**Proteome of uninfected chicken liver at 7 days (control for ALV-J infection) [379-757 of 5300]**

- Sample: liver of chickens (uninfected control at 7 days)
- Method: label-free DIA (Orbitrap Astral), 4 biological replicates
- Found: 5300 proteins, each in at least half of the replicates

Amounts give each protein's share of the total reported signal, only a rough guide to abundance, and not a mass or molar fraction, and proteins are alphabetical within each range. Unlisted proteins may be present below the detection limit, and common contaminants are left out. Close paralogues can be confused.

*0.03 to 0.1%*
- A0A8V0X2C5, Neutral alpha-glucosidase AB
- A0A8V0X997, Hemopexin
- A0A8V0ZSH6, Monocarboxylate transporter 1
- AARS1, Alanine--tRNA ligase
- ABAT, 4-aminobutyrate aminotransferase, mitochondrial
- ABCD3, ATP binding cassette subfamily D member 3
- ACAD11, Acyl-CoA dehydrogenase family member 11
- ACADS, Short-chain specific acyl-CoA dehydrogenase, mitochondrial
- ACOT13, Acyl-CoA thioesterase 13
- ACOX1, Acyl-coenzyme A oxidase
- ACP1, Low molecular weight phosphotyrosine protein phosphatase
- ACSL3, long-chain-fatty-acid--CoA ligase
- ACSL4, long-chain-fatty-acid--CoA ligase
- ACSS3, Acyl-CoA synthetase short-chain family member 3, mitochondrial
- ACTA2, Actin, aortic smooth muscle
- ACTR3, Actin-related protein 3
- AGMAT, Agmatinase, mitochondrial
- AGT, Angiotensinogen
- AHSG, Alpha 2-HS glycoprotein
- AIFM1, Apoptosis inducing factor, mitochondria associated 1
- AKR1A1, Aldo-keto reductase family 1 member A1
- ALDH3A2, Aldehyde dehydrogenase
- ANP32B, Acidic leucine-rich nuclear phosphoprotein 32 family member B
- ANPEP, Aminopeptidase Ey
- APEH, Acylamino-acid-releasing enzyme
- APOB, Apolipoprotein B
- ARF4, ADP-ribosylation factor 4
- ATP6V1A, V-type proton ATPase catalytic subunit A
- AUH, AU RNA binding methylglutaconyl-CoA hydratase
- BAAT, Bile acid-CoA:amino acid N-acyltransferase
- BDH2, Dehydrogenase/reductase SDR family member 6
- BPHL, Biphenyl hydrolase like
- BSG, Basigin
- CA2, Carbonic anhydrase 2
- CAD, Carbamoyl-phosphate synthetase 2, aspartate transcarbamylase, and dihydroorotase
- CBR3, carbonyl reductase (NADPH)
- CBR4, 3-ketoacyl-[acyl-carrier-protein] reductase beta subunit
- CCT3, T-complex protein 1 subunit gamma
- CCT8, T-complex protein 1 subunit theta
- CEPT1, Choline/ethanolaminephosphotransferase 1
- CFL2, Cofilin-2
- CLTC, Clathrin heavy chain
- CNPY2, DUF3456 domain-containing protein
- COMTD1, Catechol-O-methyltransferase domain containing 1
- COPA, Coatomer subunit alpha
- COX7A2, Cytochrome c oxidase subunit 7A2, mitochondrial
- COX7A2L, Cytochrome c oxidase subunit 7A2 like
- CPOX, coproporphyrinogen oxidase
- CPT1A, Carnitine palmitoyltransferase 1A
- CPT2, Carnitine O-palmitoyltransferase 2, mitochondrial
- CRYZ, Crystallin zeta
- CS, Citrate synthase
- CTH, Cystathionine gamma-lyase
- CTSB, Cathepsin B
- CTSZ, cathepsin X
- CYB5R2, NADH-cytochrome b5 reductase 2
- CYP2AC1, Cytochrome P450, family 2, subfamily AC, polypeptide 1
- CYP2C23b, unspecific monooxygenase
- CYP4A22, Cytochrome P450, family 4, subfamily B, polypeptide 7
- DDOST, Dolichyl-diphosphooligosaccharide--protein glycosyltransferase 48 kDa subunit
- DDX3X, RNA helicase
- DHFR, Dihydrofolate reductase
- DHRS4, Dehydrogenase/reductase 4
- DMGDH, Dimethylglycine dehydrogenase
- DPYSL2, Dihydropyrimidinase-related protein 2
- ECHDC3, Enoyl-CoA hydratase domain-containing protein 3, mitochondrial
- EEA1, Early endosome antigen 1
- EEF1A2, Elongation factor 1-alpha
- EIF3A, Eukaryotic translation initiation factor 3 subunit A
- EIF5A2, Eukaryotic translation initiation factor 5A-2
- EPRS, Glutamyl-prolyl-tRNA synthetase
- FAH, Fumarylacetoacetase
- FAHD1, Oxaloacetate tautomerase FAHD1, mitochondrial
- FDPS, Farnesyl pyrophosphate synthase
- GNAI2, Guanine nucleotide-binding protein G(i) subunit alpha-2
- GPAM, Glycerol-3-phosphate acyltransferase 1, mitochondrial
- GRHPR, Glyoxylate and hydroxypyruvate reductase
- GSPT2, Eukaryotic peptide chain release factor GTP-binding subunit
- GSTA4, glutathione transferase
- GSTO2, Glutathione S-transferase omega
- H1F0, H1 histone family, member 0
- H2AZ2/H2AFZ, Histone H2A.V
- HAAO, 3-hydroxyanthranilate 3,4-dioxygenase
- HADH, 3-hydroxyacyl-CoA dehydrogenase
- HDGF, Heparin binding growth factor
- HDLBP, Vigilin
- HIBADH, 3-hydroxyisobutyrate dehydrogenase
- HKDC1, hexokinase
- HMGCL, Hydroxymethylglutaryl-CoA lyase, mitochondrial
- HMGN5, High mobility group nucleosome binding domain 5
- HNRNPA3, Heterogeneous nuclear ribonucleoprotein A3
- HNRNPAB, Heteroous nuclear ribonucleoprotein A/B
- HNRNPK, Heterogeneous nuclear ribonucleoprotein K
- HSD17B12, 3-ketoacyl-CoA reductase
- ITPR3, Inositol 1,4,5-trisphosphate receptor
- KHK, Ketohexokinase
- KPNB1, Karyopherin subunit beta 1
- KRT8, Keratin, type II cytoskeletal 8
- LCP1, Lymphocyte cytosolic protein 1
- LGALS1B, Galectin
- LOC100857820, C-factor-like
- LOC107050559, Fructose-bisphosphate aldolase
- LOC121106452, CP2J2 protein
- LOC121111746, H1.10 linker histone
- LOC417013, ACD11 dehydrogenase
- LOC418170, Aldo-keto reductase family 1 member B1
- LRPPRC, Leucine rich pentatricopeptide repeat containing
- MANF, Mesencephalic astrocyte derived neurotrophic factor
- MGARP, Protein MGARP N-terminal domain-containing protein
- MPC1L, Mitochondrial pyruvate carrier
- MPST, Sulfurtransferase
- MRPL12, Mitochondrial ribosomal protein L12
- MT-ATP8, ATP synthase F(0) complex subunit 8
- MTCH2, Mitochondrial carrier 2
- MYL12A, Myosin, light chain 12A, regulatory, non-sarcomeric
- MYL6, Myosin light polypeptide 6
- MYL9, Myosin, light chain 9, regulatory
- NADK2, NAD kinase 2, mitochondrial
- NDUFA11, NADH dehydrogenase [ubiquinone] 1 alpha subcomplex subunit 11
- NDUFA9, NADH dehydrogenase [ubiquinone] 1 alpha subcomplex subunit 9, mitochondrial
- NDUFB10, NADH dehydrogenase [ubiquinone] 1 beta subcomplex subunit 10
- NDUFB11, NADH dehydrogenase [ubiquinone] 1 beta subcomplex subunit 11, mitochondrial
- NDUFB4, NADH dehydrogenase [ubiquinone] 1 beta subcomplex subunit 4
- NDUFB6, NADH dehydrogenase [ubiquinone] 1 beta subcomplex subunit 6
- NDUFB8, NADH dehydrogenase [ubiquinone] 1 beta subcomplex subunit 8, mitochondrial
- NDUFB9, NADH dehydrogenase [ubiquinone] 1 beta subcomplex subunit 9
- NDUFS1, NADH-ubiquinone oxidoreductase 75 kDa subunit, mitochondrial
- NDUFS2, NADH dehydrogenase [ubiquinone] iron-sulfur protein 2, mitochondrial
- NDUFS3, NADH dehydrogenase [ubiquinone] iron-sulfur protein 3, mitochondrial
- NDUFS4, NADH dehydrogenase [ubiquinone] iron-sulfur protein 4, mitochondrial
- NDUFS5, NADH dehydrogenase [ubiquinone] iron-sulfur protein 5
- NDUFS6, NADH dehydrogenase [ubiquinone] iron-sulfur protein 6, mitochondrial
- NDUFS8, NADH dehydrogenase [ubiquinone] iron-sulfur protein 8, mitochondrial
- NDUFV2, NADH dehydrogenase [ubiquinone] flavoprotein 2, mitochondrial
- NHERF1, Na(+)/H(+) exchange regulatory cofactor NHE-RF1
- NPEPPS, Aminopeptidase
- NPM1, Nucleophosmin
- NSDHL, NAD(P) dependent steroid dehydrogenase-like
- PDHX, Dihydrolipoamide acetyltransferase component of pyruvate dehydrogenase complex
- PDIA5, Protein disulfide isomerase family A member 5
- PDXDC1, Pyridoxal-dependent decarboxylase domain-containing protein 1
- PFKFB1, 6-phosphofructo-2-kinase/fructose-2,6-biphosphatase 1
- PFKL, ATP-dependent 6-phosphofructokinase
- PGM2, Phosphoglucomutase 2
- PGRMC1, Membrane-associated progesterone receptor component 1
- PHB2, Prohibitin-2
- PIGT, Phosphatidylinositol glycan anchor biosynthesis class T
- PLS3, Plastin-3
- PPA1, Inorganic pyrophosphatase
- PPA2, inorganic diphosphatase
- PPAT, Amidophosphoribosyltransferase
- PRXL2A, Peroxiredoxin-like 2A
- PSME1, Proteasome activator complex subunit 1
- PTGES3, Prostaglandin E synthase 3
- PTMA, Uncharacterized protein
- PTMS, Uncharacterized protein
- QDPR, Quinoid dihydropteridine reductase
- RAB10, Ras-related protein Rab-10
- RAB7A, RAB7A, member RAS oncogene family
- RAC1, Ras-related C3 botulinum toxin substrate 1
- RAD18, RING-type E3 ubiquitin transferase
- RAP1B, Ras-related protein Rap-1b
- RDH10, NADP-retinol dehydrogenase
- RDH16, Retinol dehydrogenase 16
- RHOC, Rho-related GTP-binding protein RhoC
- RMDN1, Regulator of microtubule dynamics protein 1
- RNH1, Ribonuclease inhibitor
- RNPEP, Arginyl aminopeptidase
- RP11-400G3.5, unspecific monooxygenase
- RPL10, Large ribosomal subunit protein uL16
- RPL10A, Ribosomal protein
- RPL18A, 60S ribosomal protein L18a
- RPL19, Ribosomal protein L19
- RPL21, 60S ribosomal protein L21
- RPL22, Large ribosomal subunit protein eL22
- RPL23A, Large ribosomal subunit protein uL23
- RPL24, Large ribosomal subunit protein eL24
- RPL31, Large ribosomal subunit protein eL31
- RPL32, 60S ribosomal protein L32
- RPL35A, Large ribosomal subunit protein eL33
- RPL36, Large ribosomal subunit protein eL36
- RPL36A, Large ribosomal subunit protein eL42
- RPL5, Large ribosomal subunit protein uL18
- RPN2, Dolichyl-diphosphooligosaccharide--protein glycosyltransferase subunit 2
- RPS15A, Small ribosomal subunit protein uS8
- RPS17, Small ribosomal subunit protein eS17
- RPS21, Small ribosomal subunit protein eS21
- RPS27L, 40S ribosomal protein S27
- RPS28, Small ribosomal subunit protein eS28
- RRBP1, Ribosome binding protein 1
- SDHC, Succinate dehydrogenase cytochrome b560 subunit, mitochondrial
- SEC14L2, SEC14-like protein 2
- SEC24C, SC24C protein
- SEC61A1, SEC61 translocon subunit alpha 1
- SFXN1, Sidoreflexin
- SLC27A2, long-chain-fatty-acid--CoA ligase
- SLCO1A2, Solute carrier organic anion transporter family member
- SPCS3, Signal peptidase complex subunit 3
- SPINK5, Ovoinhibitor
- SPR, Sepiapterin reductase
- SPTBN1, Spectrin beta chain
- SRGAP2, SLIT-ROBO Rho GTPase-activating protein 2
- SRSF1, Serine/arginine-rich splicing factor 1
- SUCLG1, Succinate--CoA ligase
- SULT1E1, Sulfotransferase
- SUMF2, T-complex protein 1 subunit zeta
- TAGLN2, Transgelin
- TALDO1, Transaldolase
- TIMM13, Mitochondrial import inner membrane translocase subunit
- TMED10, Transmembrane emp24 domain-containing protein 10
- TMED7, Transmembrane p24 trafficking protein 7
- TOMM20, Translocase of outer mitochondrial membrane 20
- TPR, Nucleoprotein TPR
- TTR, Transthyretin
- TUBA5, Tubulin alpha chain
- TXNDC17, Thioredoxin domain-containing protein 17
- U2SURP, U2 snRNP associated SURP domain containing
- UBA7, SUMO-activating enzyme subunit 1
- UBE2D2, Ubiquitin-conjugating enzyme E2 D2
- UGDH, UDP-glucose 6-dehydrogenase
- UGT1A1, UDP glucuronosyltransferase family 1 member A1
- UQCR10, Complex III subunit 9
- UQCRB, Cytochrome b-c1 complex subunit 7
- UQCRHL, Cytochrome b-c1 complex subunit 6
- UQCRQ, Cytochrome b-c1 complex subunit 8
- VDAC1, Non-selective voltage-gated ion channel VDAC1
- VIM, Vimentin
- VTN, Vitronectin
- VWA8, von Willebrand factor A domain containing 8
- WDR1, WD repeat-containing protein 1
- WDR24, GATOR2 complex protein WDR24
- XPNPEP3, X-prolyl aminopeptidase 3
- YBX1, Y-box-binding protein 1

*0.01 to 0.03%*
- A0A8V0X8L8, Complement C3
- A0A8V0XHB9, Ig-like domain-containing protein
- A0A8V1AAU9, Glycine--tRNA ligase
- ACOX2, Acyl-coenzyme A oxidase
- ADHFE1, Hydroxyacid-oxoacid transhydrogenase, mitochondrial
- AGL, Glycogen debranching enzyme
- AK3, GTP:AMP phosphotransferase AK3, mitochondrial
- AK4, Adenylate kinase 4, mitochondrial
- ALDOA, Fructose-bisphosphate aldolase
- ANK3, Ankyrin 3
- ANP32A, Acidic leucine-rich nuclear phosphoprotein 32 family member
- ANXA4, Annexin
- ANXA6, Annexin A6
- AP1B1, AP complex subunit beta
- APOH, Beta-2-glycoprotein 1
- ARCN1, Coatomer subunit delta
- ARHGDIA, Rho GDP-dissociation inhibitor 1
- ARPC4, Actin-related protein 2/3 complex subunit 4
- ATP1A1, Sodium/potassium-transporting ATPase subunit alpha-1
- ATP5F1AW, ATP synthase subunit alpha
- BASP1, Brain acid soluble protein 1 homolog
- CAP1, Adenylyl cyclase-associated protein
- CARHSP1, Calcium regulated heat stable protein 1
- CCDC58, Protein MIX23
- CCT2, T-complex protein 1 subunit beta
- CCT5, T-complex protein 1 subunit epsilon
- CCT7, T-complex protein 1 subunit eta
- CDC42, Cell division control protein 42 homolog
- CES1L2, Carboxylic ester hydrolase
- CISD1, CDGSH iron sulfur domain 1
- CLTB, Clathrin light chain
- CNDP2, Cytosolic non-specific dipeptidase
- COL12A1, Collagen alpha-1(XII) chain
- COPG1, Coatomer subunit gamma
- cpsmb7, Proteasome subunit beta
- CRIP2, Cysteine-rich protein 2
- CRYL1, L-gulonate 3-dehydrogenase
- CTSC, Dipeptidyl peptidase 1
- CYP39A1, Lanosterol 14-alpha demethylase
- DAD1, Dolichyl-diphosphooligosaccharide--protein glycosyltransferase subunit DAD1
- DBNL, Drebrin like
- DDX39B, Spliceosome RNA helicase DDX39B
- DECR2, Peroxisomal 2,4-dienoyl-CoA reductase [(3E)-enoyl-CoA-producing]
- DHX15, RNA helicase
- DSD, D-serine dehydratase
- DYL1, Dynein light chain
- EEF1B2, Elongation factor 1-beta
- EIF2S1, Eukaryotic translation initiation factor 2 subunit 1
- EIF2S3, Eukaryotic translation initiation factor 2 subunit 3
- EIF4H, Eukaryotic translation initiation factor 4H
- ENDOG, Endonuclease
- FADS2, Delta-6 fatty acid desaturase
- FAHD2A, Fumarylacetoacetate hydrolase domain containing 2A
- FDX1, Adrenodoxin, mitochondrial
- FLNB, Filamin B
- FTCD, Formimidoyltransferase-cyclodeaminase
- G3BP1, G3BP stress granule assembly factor 1
- GALM, Aldose 1-epimerase
- GCAT, Glycine C-acetyltransferase
- GCLC, Glutamate--cysteine ligase
- GFM1, Elongation factor G, mitochondrial
- GNB1, Guanine nucleotide-binding protein G(I)/G(S)/G(T) subunit beta-1
- GNL3, Guanine nucleotide-binding protein-like 3
- GPX1, glutathione peroxidase
- GPX3, Glutathione peroxidase
- GSN, Gelsolin
- HAGH, Hydroxyacylglutathione hydrolase, mitochondrial
- HAO1, Hydroxyacid oxidase 1
- HIBCH, 3-hydroxyisobutyryl-CoA hydrolase, mitochondrial
- HMGB3, High mobility group protein B3
- HNRNPC, RRM domain-containing protein
- HNRNPH3, Heteroous nuclear ribonucleoprotein H3
- HNRNPU, Heterogeneous nuclear ribonucleoprotein U
- IGLL1, Immunoglobulin lambda-like polypeptide 1
- ILVBL, 2-hydroxyacyl-CoA lyase 2
- IMMT, MICOS complex subunit MIC60
- KIN, Kin17 DNA and RNA binding protein
- KRT18, Keratin 18
- LASP1, LIM and SH3 domain protein 1
- LOC100858647, Beta-microseminoprotein
- LOC101748353, DUF5577 domain-containing protein
- LOC416086, Major facilitator superfamily (MFS) profile domain-containing protein
- LOC421740, Sulfotransferase
- LOC768709, Carboxymuconolactone decarboxylase-like domain-containing protein
- LRRC59, Leucine-rich repeat-containing protein 59
- LSS, Terpene cyclase/mutase family member
- MCCC2, methylcrotonoyl-CoA carboxylase
- MOGS, Mannosyl-oligosaccharide glucosidase
- MPP6, Protein associated with LIN7 2, MAGUK p55 family member
- MRPL40, Large ribosomal subunit protein mL40
- MS4A4A, Membrane spanning 4-domains A4A
- MSH3, DNA mismatch repair protein
- MT-CYB, Cytochrome b
- MTHFD1L, formate--tetrahydrofolate ligase
- MYH10, Myosin, heavy chain 10, non-muscle
- MYH11, Myosin-11
- NACA, Nascent polypeptide-associated complex alpha subunit
- NAMPTP1, Nicotinamide phosphoribosyltransferase
- NAT, arylamine N-acetyltransferase
- ND5, NADH-ubiquinone oxidoreductase chain 5
- NDUFA8, NADH dehydrogenase [ubiquinone] 1 alpha subcomplex subunit 8
- NDUFS7, NADH dehydrogenase [ubiquinone] iron-sulfur protein 7, mitochondrial
- NIPSNAP1, Nipsnap homolog 1
- NIT2, omega-amidase
- NUCB2, Nucleobindin 2
- NUDT16L1, Tudor-interacting repair regulator protein
- PCCA, Propionyl-CoA carboxylase alpha chain, mitochondrial
- PDXK, Pyridoxal kinase
- PECR, Peroxisomal trans-2-enoyl-CoA reductase
- POLDIP2, DNA polymerase delta interacting protein 2
- PPCS, Phosphopantothenoylcysteine synthetase
- PSMC1, 26S proteasome regulatory subunit 4
- RAB11A, Ras-related protein Rab-11A
- RDX, Radixin
- RPL35, Large ribosomal subunit protein uL29
- RPL39, Large ribosomal subunit protein eL39
- RPL9, Large ribosomal subunit protein uL6
- RPS24, 40S ribosomal protein S24
- RPS6KA5, Ribosomal protein S6 kinase alpha-5
- S100A10, Protein S100-A10
- SAMM50, SAMM50 sorting and assembly machinery component
- SEC11C, Signal peptidase complex catalytic subunit SEC11
- SERBP1, SERPINE1 mRNA binding protein 1
- SF3A1, Splicing factor 3a subunit 1
- SLC22A13L, Major facilitator superfamily (MFS) profile domain-containing protein
- SLC25A10, Mitochondrial dicarboxylate carrier
- SLC25A22, Mitochondrial glutamate carrier 1
- SRSF3, Serine and arginine rich splicing factor 3
- ST13, Hsc70-interacting protein
- ST6GAL1, Beta-galactoside alpha-2,6-sialyltransferase 1
- SUB1, Activated RNA polymerase II transcriptional coactivator p15
- SUCLG2, Succinate--CoA ligase
- TAGLN, Transgelin
- TBCA, Tubulin-specific chaperone A
- tcp-1, T-complex protein 1 subunit delta
- TCP1, T-complex protein 1 subunit alpha
- TIMM8A, Mitochondrial import inner membrane translocase subunit
- TOMM70, Translocase of outer mitochondrial membrane 70
- TPM3, Tropomyosin 3
- UBE2N, E2 ubiquitin-conjugating enzyme
- UGT2A1, UDP-glycosyltransferases domain-containing protein
- VAPA, Vesicle-associated membrane protein-associated protein A
- VAPB, VAMP associated protein B and C
- VPS26A, VPS26, retromer complex component A
- XDH, Xanthine dehydrogenase/oxidase
- YWHAB, 14-3-3 protein beta/alpha